== TGGT1_294670 translation initiation factor 3 subunit, Toxoplasma gondii [A0A125YLN2] ==

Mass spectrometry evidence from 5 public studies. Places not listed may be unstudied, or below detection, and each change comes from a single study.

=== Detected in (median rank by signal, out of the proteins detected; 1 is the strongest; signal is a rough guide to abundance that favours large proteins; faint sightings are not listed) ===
cultured cells | no. 290 of 2600 (1 study)
tachyzoites | no. 420 of 4400 (3 studies, 350 to 510)

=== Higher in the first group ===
cultured human cells; Toxoplasma gondii infection vs uninfected: quantified only in infected (n=6)